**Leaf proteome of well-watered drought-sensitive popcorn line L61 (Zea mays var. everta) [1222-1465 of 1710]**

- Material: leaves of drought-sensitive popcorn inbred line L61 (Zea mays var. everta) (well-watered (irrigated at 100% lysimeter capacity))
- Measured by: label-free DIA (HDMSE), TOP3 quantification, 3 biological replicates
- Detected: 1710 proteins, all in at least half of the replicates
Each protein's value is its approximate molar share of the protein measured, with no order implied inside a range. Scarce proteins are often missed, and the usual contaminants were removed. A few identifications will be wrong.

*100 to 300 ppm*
symbol	protein_id	protein_name
B8A064	B8A064	Phosphoribulokinase
cl2-1	Q84TL7	Legumin-like protein
LOC100191314	B4F8D2	60S ribosomal protein L4-1
LOC100217128	B4FLJ3	Isocitrate dehydrogenase
LOC100275228	K7V1E4	Nuclear transport factor 2 (NTF2) family protein
LOC100275494	A0A1D6KFZ0	Sulfurtransferase
LOC100282128	A0A1D6GEX5	Short chain alcohol dehydrogenase1
LOC100282288	A0A1D6IIC3	Nuclear transport factor 2 (NTF2) family protein with RNA binding (RRM-RBD-RNP motifs) domain
LOC100282589	B6T994	Polygalacturonase
LOC100284307	C0PC61	Transaldolase
LOC100284566	A0A096QLU9	Heterogeneous nuclear ribonucleoprotein A3-like protein 2
LOC100284885	C4IZ94	Ornithine transcarbamylase
LOC100286086	K7V945	EMB1374 isoform 1
LOC103634220	A0A1D6JXF4	17.4 kDa class I heat shock protein
LOC103652717	K7TQM1	Heat shock 70 kDa protein 3
LOC103654835	K7UR93	Ubiquitin family protein
nfa104	Q94F78	Nucleosome/chromatin assembly factor A
ZEAMMB73_Zm00001d003857	A0A1D6EBZ2	Calnexin homolog1
ZEAMMB73_Zm00001d012764	A0A1D6GCA1	Malic enzyme
ZEAMMB73_Zm00001d013410	A0A1D6GJ11	Actin-1
ZEAMMB73_Zm00001d013667	A0A1D6GLD8	Methyl-CpG-binding domain-containing protein 11
ZEAMMB73_Zm00001d013865	A0A1D6GN17	Putative serine protease EDA2
ZEAMMB73_Zm00001d015004	A0A1D6GYN3	Protein LOW PSII ACCUMULATION 3 chloroplastic
ZEAMMB73_Zm00001d021318	A0A1D6IA12	DNA-(Apurinic or apyrimidinic site) lyase 2
ZEAMMB73_Zm00001d021760	A0A1D6IF43	H(+)-exporting diphosphatase
ZEAMMB73_Zm00001d031267	B4F8B4	Aldolase-type TIM barrel family protein
ZEAMMB73_Zm00001d038760	A0A1D6MAC8	DAG protein chloroplastic
ZEAMMB73_Zm00001d039374	A0A1D6MFZ9	RING-H2 finger protein ATL3
ZEAMMB73_Zm00001d047235	A0A1D6P7Y3	Carboxypeptidase
ZEAMMB73_Zm00001d053564	A0A1D6QQ59	KH domain-containing protein
ZEAMMB73_Zm00001d054089	A0A1D6QV85	Putative TCP-1/cpn60 chaperonin family protein isoform 1

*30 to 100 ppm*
gene	protein_id	protein
A0A1X7YFH5	A0A1X7YFH5	Uncharacterized protein
BX8	BX8	DIMBOA UDP-glucosyltransferase BX8
DCUP	DCUP	Uroporphyrinogen decarboxylase, chloroplastic
GAPN	GAPN	NADP-dependent glyceraldehyde-3-phosphate dehydrogenase
GLGS	GLGS	Glucose-1-phosphate adenylyltransferase small subunit
GLNA2	GLNA2	Glutamine synthetase root isozyme 2
HSP82	HSP82	Heat shock protein 82
IFRH	IFRH	Isoflavone reductase homolog IRL
LOC100127013	B4G1P2	NADH dehydrogenase2
LOC100174972	B5AK47	Dhurrinase-like B-glucosidase
LOC100191165	B4F7V1	3-deoxy-8-phosphooctulonate synthase
LOC100191445	B4F8U6	Ornithine aminotransferase
LOC100191526	K7TPL8	NAD(P)-linked oxidoreductase superfamily protein
LOC100191655	B4F9M6	KH domain-containing protein
LOC100191932	B4FAQ2	Pyridoxal phosphate homeostasis protein
LOC100192740	C0PHH8	Phosphoglycerate mutase family protein
LOC100192779	B4FCL1	Plastocyanin
LOC100192890	B4FD03	Transaldolase
LOC100193335	B4FEN1	Ras-related protein RABA2a
LOC100193420	C0PFG4	Alpha/beta-Hydrolases superfamily protein
LOC100193522	B6TZ71	Glycerol kinase
LOC100193663	B4FFV3	Malate dehydrogenase
LOC100193743	B4FG53	Malate dehydrogenase
LOC100194026	B4FH57	Elongation factor Tu
LOC100194360	B4FIE9	S-adenosylmethionine synthase
LOC100194385	B4FIH9	Xylose isomerase
LOC100216896	B4FKA4	40S ribosomal protein S14
LOC100217141	A0A1D6EVQ6	Purple acid phosphatase
LOC100217157	A0A1D6IGS0	Protein-synthesizing GTPase
LOC100217168	B4FLR0	GrpE protein homolog
LOC100217238	B4FM47	Glycosyltransferase
LOC100272455	B4FNQ8	Calmodulin
LOC100273015	B4FSA8	GDSL esterase/lipase
LOC100273115	A0A1D6LBZ9	Inactive protein FRIGIDA
LOC100273138	B4FT62	Putative aldo-keto reductase 4
LOC100273201	B4FTJ3	50S ribosomal protein L24
LOC100273204	B4FTJ7	Putative sarcosine oxidase
LOC100273233	B4FTT2	Regulator of chromosome condensation2
LOC100273405	B4FVB2	Elongation factor Tu
LOC100273471	K7VDH6	RNA-binding (RRM/RBD/RNP motifs) family protein
LOC100273769	A0A1D6P7V2	Hydroxyisourate hydrolase
LOC100274056	C0PGN4	Obg-like ATPase 1
LOC100274153	B4FZB8	Signal recognition particle 54 kDa protein chloroplastic
LOC100274450	B4G137	Ankyrin repeat domain-containing protein 2A
LOC100274506	A0A1D6H8U5	3-oxoacyl-[acyl-carrier-protein] reductase
LOC100279441	B7ZY52	DUF1995 domain protein
LOC100279565	A0A1D6IDV8	Pyruvate phosphate dikinase regulatory protein 2
LOC100279992	A0A1D6I6H5	Heat shock protein 90-5 chloroplastic
LOC100280077	B8A1T1	Peroxidase
LOC100280147	B8A270	Protease Do-like 2 chloroplastic
LOC100280325	K7U9F9	GDP-mannose 3,5-epimerase 2 isoform 1
LOC100280914	B6SPB2	NAD(P)H dehydrogenase (quinone)
LOC100281148	B4FN76	SNF7 family protein
LOC100281348	B6SUJ3	Plastid-specific 30S ribosomal protein 2
LOC100281795	B6SZ37	Chlorophyll a-b binding protein, chloroplastic
LOC100281971	B4FSG3	60S ribosomal protein L7-1
LOC100282614	C0P439	UDP-arabinopyranose mutase
LOC100282847	B7ZYX8	UDP-glucose 6-dehydrogenase
LOC100283183	B6TFE4	Ribokinase
LOC100283243	C0HEH4	O-methyltransferase family protein
LOC100283257	B6T5N2	Glutathione peroxidase
LOC100283444	C0P4T5	Aspartyl-tRNA synthetase
LOC100283456	B6TIJ2	Acetylornithine deacetylase
LOC100283495	B6TIW5	Acid phosphatase
LOC100283536	C0PDB6	HXXXD-type acyl-transferase family protein
LOC100283650	C0PBY7	Nucleoside diphosphate kinase
LOC100284045	B4FMX6	Thioredoxin reductase
LOC100284211	C0PFY0	ATP-dependent Clp protease proteolytic subunit
LOC100284394	C4J3Y5	Glutamate decarboxylase
LOC100284615	A0A1D6EAR6	Phospholipase C
LOC100284806	A0A1D6NN07	DNA-damage-repair/toleration protein DRT102
LOC100285053	B6U0C2	Phenazine biosynthesis PhzC/PhzF protein
LOC100285102	B8A1S6	Protein TIC 40 chloroplastic
LOC100285141	A0A1D6EIL5	Calmodulin
LOC100285211	B4FX25	Putative UDP-arabinopyranose mutase 5
LOC100285593	C4IZ45	Probable 6-phosphogluconolactonase
LOC100285831	B6UAC7	Cortical cell-delineating protein
LOC100286188	A0A1D6KNU5	Temperature-induced lipocalin-1
LOC100381341	B6TDR4	NADPH-protochlorophyllide oxidoreductase
LOC100382079	C0P472	Protein TIC 55 chloroplastic
LOC100382178	C0P558	UBP1-associated protein 2C
LOC100382232	C0P3S3	Calreticulin
LOC100382295	C0P429	UTP--glucose-1-phosphate uridylyltransferase
LOC100382437	C0P7S8	Chaperone DNA J homolog1
LOC100382672	C0P9Q2	Protein THYLAKOID FORMATION 1 chloroplastic
LOC100383428	C0PFZ0	Chaperone protein ClpD chloroplastic
LOC100383599	C0PHH5	Dihydrolipoyl dehydrogenase
LOC100384731	C4IZS6	Amidase 1
LOC100501537	C4J411	Imidazole glycerol phosphate synthase hisHF
LOC100501574	C4J4B7	Rhodanese/Cell cycle control phosphatase superfamily protein
LOC103627361	C0PH34	60S ribosomal protein L6
LOC103632020	A0A1D6HTM3	ABC transporter F family member 4
LOC103634611	A0A1D6K1T6	Phosphoglycerate mutase (2,3-diphosphoglycerate-independent)
LOC103634793	K7UYC3	Protein ABCI7 chloroplastic
LOC103635086	A0A1D6FHT8	ATP citrate synthase
LOC103636016	K7V2Z8	Carbamoyl-phosphate synthase (glutamine-hydrolyzing)
LOC103640907	K7TY03	Alanine--tRNA ligase
LOC103641586	A0A1D6KIE7	60S ribosomal protein L12-3
LOC103643842	A0A1D6L096	Myelin-associated oligodendrocyte basic protein isoform 1
LOC103644011	A0A1D6L4K3	Inosine-5'-monophosphate dehydrogenase
LOC103644298	A0A1D6LAW0	Elongation factor 2
LOC103645840	A0A1D6DW07	D-3-phosphoglycerate dehydrogenase
LOC103646666	A0A1D6EEB5	Transketolase
LOC103648642	A0A1D6EAQ0	GrpE protein homolog
LOC103650331	A0A1D6MUP9	Beta-glucosidase 17
LOC107522038	A0A1D6F9W9	Putative carboxylesterase 15
LOC542221	A0A1D6M7L9	Assimilatory sulfite reductase (ferredoxin)
LOC542363	A0A1D6L3D1	Alcohol dehydrogenase 1
LOC542421	B4FAK8	Calnexin homolog2
LOC542505	A0A1D6LYW3	Peroxidase
LOC542713	B4G043	Ferredoxin--NADP reductase, chloroplastic
LOC606419	A0A1D6ICL3	Adenosine 5'-phosphosulfate reductase-like1
LOC732776	K7TFA7	Putative oxidoreductase, aldo/keto reductase family protein
PDIL2-3	Q5EUD5	Protein disulfide-isomerase
PSBD	PSBD	Photosystem II D2 protein
STM1	Q9M585	Stomatin-like protein
TOCC	TOCC	Tocopherol cyclase, chloroplastic
ZEAMMB73_Zm00001d002006	A0A1D6DVJ7	Plasma membrane ATPase
ZEAMMB73_Zm00001d003589	A0A1D6E9W4	Ypt homolog1
ZEAMMB73_Zm00001d003894	A0A1D6EC50	Double Clp-N motif-containing P-loop nucleoside triphosphate hydrolase superfamily protein
ZEAMMB73_Zm00001d005159	A0A1D6EKR9	Spermidine synthase 2
ZEAMMB73_Zm00001d005627	A0A1D6EP55	Serine carboxypeptidase-like 19
ZEAMMB73_Zm00001d006008	A0A1D6ES21	Heat shock protein 90-2
ZEAMMB73_Zm00001d006036	C4JBB8	Heat shock 70 kDa protein 9 mitochondrial
ZEAMMB73_Zm00001d007073	A0A1D6F2R4	Carboxypeptidase
ZEAMMB73_Zm00001d007698	A0A1D6F840	AAA-type ATPase family protein
ZEAMMB73_Zm00001d008271	A0A1D6FBC8	Hydroxymethylglutaryl-CoA lyase
ZEAMMB73_Zm00001d008612	A0A1D6FE75	Putative homeobox DNA-binding domain superfamily protein
ZEAMMB73_Zm00001d008739	A0A1D6FF26	2-hydroxyacyl-CoA lyase
ZEAMMB73_Zm00001d008975	A0A1D6FGX8	Aspartyl-tRNA synthetase
ZEAMMB73_Zm00001d009182	A0A1D6FI32	3-hydroxyacyl-CoA dehydrogenase
ZEAMMB73_Zm00001d009740	A0A1D6FLF1	Plasminogen activator inhibitor 1 RNA-binding protein
ZEAMMB73_Zm00001d011705	A0A1D6G362	WD-40 repeat-containing protein MSI4
ZEAMMB73_Zm00001d012161	K7VA99	60S ribosomal protein L5-1 homolog b
ZEAMMB73_Zm00001d012765	A0A1D6GCA5	Peptidase M28 family protein
ZEAMMB73_Zm00001d013751	A0A1D6GLV8	UDP-arabinopyranose mutase 3
ZEAMMB73_Zm00001d013885	A0A1D6GN35	Putative plastid-lipid-associated protein 10 chloroplastic
ZEAMMB73_Zm00001d014290	A0A1D6GRR2	Leucine aminopeptidase 2 chloroplastic
ZEAMMB73_Zm00001d015852	A0A1D6H4B4	Lipoxygenase
ZEAMMB73_Zm00001d015992	A0A1D6H4X3	3-hydroxyacyl-CoA dehydrogenase
ZEAMMB73_Zm00001d016311	A0A1D6H6P7	Metallopeptidase M24 family protein
ZEAMMB73_Zm00001d016358	A0A1D6H6X6	Putative elongation factor 1-gamma 2
ZEAMMB73_Zm00001d016551	A0A1D6H8U8	Leucine aminopeptidase 2 chloroplastic
ZEAMMB73_Zm00001d018629	A0A1D6HR38	Dirigent protein
ZEAMMB73_Zm00001d018758	A0A1D6HRY7	Succinate dehydrogenase1
ZEAMMB73_Zm00001d019123	A0A1D6HVP0	Survival protein SurE-like phosphatase/nucleotidase
ZEAMMB73_Zm00001d019283	A0A1D6HWM0	Calreticulin
ZEAMMB73_Zm00001d019486	A0A1D6HXQ3	40S ribosomal protein S4-3
ZEAMMB73_Zm00001d020669	A0A1D6I5L0	Formyltetrahydrofolate synthetase
ZEAMMB73_Zm00001d020732	B6T2X8	Gibberellin receptor GID1L2
ZEAMMB73_Zm00001d021122	A0A1D6I8E1	Cobalt ion binding
ZEAMMB73_Zm00001d022327	B6TKK2	Gibberellin receptor GID1L2
ZEAMMB73_Zm00001d022505	A0A1D6INM7	Superoxide dismutase
ZEAMMB73_Zm00001d022591	A0A1D6IPM9	Phospholipid:diacylglycerol acyltransferase 1
ZEAMMB73_Zm00001d023606	A0A1D6IUD8	Dihydrolipoyllysine-residue acetyltransferase component 5 of pyruvate dehydrogenase complex chloroplastic
ZEAMMB73_Zm00001d023715	A0A1D6IV27	Alpha-galactosidase
ZEAMMB73_Zm00001d023892	A0A1D6IWN4	Shikimate dehydrogenase
ZEAMMB73_Zm00001d024000	A0A1D6IX82	Beta-glucosidase3
ZEAMMB73_Zm00001d025165	A0A1D6J5A3	Nuclear transport factor 2 (NTF2) family protein with RNA binding (RRM-RBD-RNP motifs) domain
ZEAMMB73_Zm00001d025723	A0A1D6J8X7	Glucose-1-phosphate adenylyltransferase small subunit chloroplastic
ZEAMMB73_Zm00001d027242	A0A1D6JJ99	Granule-bound starch synthase 1 chloroplastic/amyloplastic
ZEAMMB73_Zm00001d028653	A0A1D6JY98	dTDP-glucose dehydratase homolog csu219
ZEAMMB73_Zm00001d028662	A0A1D6JYD6	Arginine biosynthesis bifunctional protein ArgJ, chloroplastic
ZEAMMB73_Zm00001d028782	A0A1D6JZM2	Eukaryotic translation initiation factor 2 subunit alpha
ZEAMMB73_Zm00001d029793	A0A1D6K7T4	Glutathione S-transferase F9
ZEAMMB73_Zm00001d030149	A0A1D6KA96	ATP-dependent Clp protease proteolytic subunit
ZEAMMB73_Zm00001d030677	A0A1D6KDX1	Diaminopimelate epimerase
ZEAMMB73_Zm00001d030701	C0PI30	Ribose-5-phosphate isomerase
ZEAMMB73_Zm00001d030791	A0A1D6KEG8	Heparanase-like protein 1
ZEAMMB73_Zm00001d030968	A0A1D6KFF3	Flowering locus K homology domain
ZEAMMB73_Zm00001d034531	A0A1D6L8F0	Dihydrolipoamide acetyltransferase component of pyruvate dehydrogenase complex
ZEAMMB73_Zm00001d035797	A0A1D6LIU5	DEAD-box ATP-dependent RNA helicase 7
ZEAMMB73_Zm00001d036086	A0A1D6LKN6	Phosphopyruvate hydratase
ZEAMMB73_Zm00001d036328	A0A1D6LLS5	2-oxoglutarate dehydrogenase E1 component
ZEAMMB73_Zm00001d036401	A0A1D6LMX5	Endoplasmin-like protein
ZEAMMB73_Zm00001d036951	A0A1D6LSN2	Glutathione transferase19
ZEAMMB73_Zm00001d037018	B4FMB1	DUF538 family protein
ZEAMMB73_Zm00001d037045	A0A1D6LTI4	Riboflavin kinase
ZEAMMB73_Zm00001d037240	A0A1D6LVV8	Glutathione S-transferase DHAR3 chloroplastic
ZEAMMB73_Zm00001d037768	A0A1D6M0B0	Threonine synthase 1 chloroplastic
ZEAMMB73_Zm00001d038143	A0A1D6M3T8	GDSL esterase/lipase
ZEAMMB73_Zm00001d038792	A0A1D6MAK9	Phosphotransferase
ZEAMMB73_Zm00001d039043	A0A1D6MD06	Aspartic proteinase A1
ZEAMMB73_Zm00001d040084	A0A1D6MN18	Fructose-bisphosphate aldolase
ZEAMMB73_Zm00001d040804	A0A1D6MT12	Protein LOW PSII ACCUMULATION 1 chloroplastic
ZEAMMB73_Zm00001d042088	A0A1D6N1C9	OMPdecase
ZEAMMB73_Zm00001d042842	A0A1D6N719	Alpha-1,4 glucan phosphorylase
ZEAMMB73_Zm00001d043382	A0A1D6NB06	Aspartate aminotransferase
ZEAMMB73_Zm00001d043514	A0A1D6NCX6	Putative 3-hydroxyisobutyrate dehydrogenase-like 1 mitochondrial
ZEAMMB73_Zm00001d043815	A0A1D6NF92	Methionyl-tRNA formyltransferase
ZEAMMB73_Zm00001d044095	B4G262	Carbonic anhydrase
ZEAMMB73_Zm00001d044106	A0A1D6NHS9	Glycosyltransferase
ZEAMMB73_Zm00001d044467	A0A1D6NM06	50S ribosomal protein L34
ZEAMMB73_Zm00001d044713	A0A1D6NQX1	ACT domain-containing protein ACR12
ZEAMMB73_Zm00001d044835	A0A1D6NRR2	Aspartic proteinase A1
ZEAMMB73_Zm00001d044907	A0A1D6NS69	Alpha/beta-Hydrolases superfamily protein
ZEAMMB73_Zm00001d045027	K7V9P7	Beta-ketoacyl-[acyl-carrier-protein] synthase I
ZEAMMB73_Zm00001d045858	A0A1D6NZI7	Plasma membrane-associated cation-binding protein 1
ZEAMMB73_Zm00001d045965	A0A1D6P090	Formate dehydrogenase chloroplastic/mitochondrial
ZEAMMB73_Zm00001d048201	A0A1D6PIG6	Myo-inositol 1-phosphate synthase
ZEAMMB73_Zm00001d048292	A0A1D6PJ23	Omega-amidase chloroplastic
ZEAMMB73_Zm00001d048362	A0A1D6PJM4	Mitochondrial outer membrane protein porin 4
ZEAMMB73_Zm00001d048409	A0A1D6PJZ0	Cell division control protein 48 homolog D
ZEAMMB73_Zm00001d049282	A0A1D6PTM4	Cytokinin-O-glucosyltransferase 1
ZEAMMB73_Zm00001d049500	K7TT73	40S ribosomal protein S3-1
ZEAMMB73_Zm00001d049706	A0A1D6PX58	KH domain-containing protein
ZEAMMB73_Zm00001d050336	A0A1D6Q167	Methylcrotonoyl-CoA carboxylase beta chain mitochondrial
ZEAMMB73_Zm00001d050915	A0A1D6Q3U1	Ypt homolog3
ZEAMMB73_Zm00001d051779	A0A1D6Q9S2	Putative aspartyl protease
ZEAMMB73_Zm00001d052796	A0A1D6QK04	14-3-3-like protein A
ZEAMMB73_Zm00001d053675	A0A1D6QRG1	Lipoxygenase
ZEAMMB73_Zm00001d053684	A0A1D6QRH6	Citrate synthase
ZEAMMB73_Zm00001d053807	A0A1D6QSE2	Hydroxymethylbilane synthase